== Saccharomyces cerevisiae Medium-chain fatty acid ethyl ester synthase/esterase 2 (EHT1) [P38295] ==

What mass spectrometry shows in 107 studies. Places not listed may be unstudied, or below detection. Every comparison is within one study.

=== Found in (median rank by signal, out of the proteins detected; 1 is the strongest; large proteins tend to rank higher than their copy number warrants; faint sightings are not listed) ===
cultured cells — no. 590 of 3000 (83 studies, middle half 460 to 810)
colonies — no. 690 of 2500 (1 study)
meiotic cells — no. 1200 of 2600 (1 study)

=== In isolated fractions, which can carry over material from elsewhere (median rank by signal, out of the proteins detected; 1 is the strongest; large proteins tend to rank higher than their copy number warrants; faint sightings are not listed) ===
cultured cells, vacuoles — no. 68 of 1600 (4 studies, 65 to 210)
cultured cells, vacuolar membrane — no. 150 of 2600 (1 study)
cultured cells, 6,000 g pellet — no. 200 of 4000 (1 study)
cultured cells, ER membranes, Rtn1 immunoisolation — no. 140 of 1600 (1 study)
cultured cells, 12,000 g pellet — no. 240 of 3600 (1 study)
cultured cells, 1,000 g pellet — no. 260 of 3900 (1 study)
cultured cells, 3,000 g pellet — no. 260 of 3900 (1 study)
cultured cells, mitochondria — no. 260 of 2700 (6 studies, 140 to 400)
cultured cells, 24,000 g pellet — no. 350 of 3400 (1 study)
cultured cells, insoluble fraction — no. 350 of 3000 (2 studies, 300 to 400)
cultured cells, nucleus — no. 460 of 3400 (2 studies, 430 to 480)
cultured cells, carbonate-washed membranes — no. 480 of 2900 (1 study)
cultured cells, soluble fraction — no. 460 of 1800 (1 study)
cultured cells, crude membranes — no. 960 of 3500 (1 study)

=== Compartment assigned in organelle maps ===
endoplasmic reticulum — yeast cells

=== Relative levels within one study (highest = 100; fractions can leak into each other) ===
fractions of cultured cells: ER membranes, Rtn1 immunoisolation 100, carbonate-washed membranes 19, crude membranes 10, whole 5
fractions of cultured cells: 6,000 g pellet 100, 3,000 g pellet 96, 1,000 g pellet 92, 12,000 g pellet 62, down to cytosol 1

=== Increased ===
nitrogen limitation (C/N 30) vs carbon limitation, in Saccharomyces cerevisiae chemostat cultures at dilution rate 0.2 per hour: 1.8x (n=2)
nitrogen limitation (C/N 50) vs carbon limitation, in Saccharomyces cerevisiae chemostat cultures at dilution rate 0.2 per hour: 2.3x (n=2)
nitrogen limitation (C/N 115) vs carbon limitation, in Saccharomyces cerevisiae chemostat cultures at dilution rate 0.2 per hour: 2.8x (n=2)

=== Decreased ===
NatB catalytic subunit (naa20) knockout vs wild type, both in synthetic complete medium at 30 °C, in BY4741 yeast cells: 1.6x (n=4)
NatA knockout vs wild type, both grown on glycerol, in BY4741 yeast cells: 1.8x (n=3)
desiccated and rehydrated soluble fraction vs total lysate, in clarified lysate of Saccharomyces cerevisiae BY4742 cells from log-phase culture: 2x (n=3)
8 mM DTT (2 h) vs untreated, in whole-cell homogenate of Saccharomyces cerevisiae (strain SSY122) cells grown in SCD medium: 1.6x (n=3)
prior heat shock vs no heat shock, 20 h glucose starvation, in haploid Saccharomyces cerevisiae cells grown in SCD medium: 1.9x (n=4)

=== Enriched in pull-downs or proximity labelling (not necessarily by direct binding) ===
ALFA-tagged Lcb1 lacking transmembrane helix 1 pull-down vs untagged control pull-down, in anti-ALFA pull-downs from Saccharomyces cerevisiae cells: 3.3x (n=3)
Pex3-TurboID pull-down vs control without TurboID, both with 100 µM biotin for 3 h, in streptavidin pull-downs from Saccharomyces cerevisiae cells overexpressing Pex3 under the TEF1 promoter, grown in YPAD with biotin: quantified only in Pex3-TurboID (n=3)
Mic60-PA pull-down vs untagged wild-type control, in Protein A affinity purifications from Saccharomyces cerevisiae mitochondria: 2.6x (n=4)
intermembrane space APEX vs no APEX, wild type, in streptavidin pull-downs of biotinylated proteins from isolated mitochondria of Saccharomyces cerevisiae: quantified only in WT IMS-APEX (n=4)

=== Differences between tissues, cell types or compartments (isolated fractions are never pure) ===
Elo3-isolated ER membranes vs whole cell lysate, in Saccharomyces cerevisiae cells expressing Elo3 bait grown in SCD complete medium: 3.3x higher (n=3)
Rtn1-isolated ER membranes vs whole cell lysate, in Saccharomyces cerevisiae cells expressing Rtn1 bait grown in SCD complete medium: 3.1x higher (n=3)

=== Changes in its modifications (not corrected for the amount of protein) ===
S121 phosphorylation (P38295): 8 days of starvation vs exponential growth, both untreated, in Saccharomyces cerevisiae cells grown in SD medium: quantified only in day 8 untreated (n=3)
S332 phosphorylation (P38295): nitrogen starvation vs exponential growth, wild type, in Saccharomyces cerevisiae wild-type cells grown in synthetic dextrose complete medium: 2.3x lower (n=6)
S405 phosphorylation (P38295): nitrogen starvation vs exponential growth, wild type, in Saccharomyces cerevisiae wild-type cells grown in synthetic dextrose complete medium: 3x higher (n=6)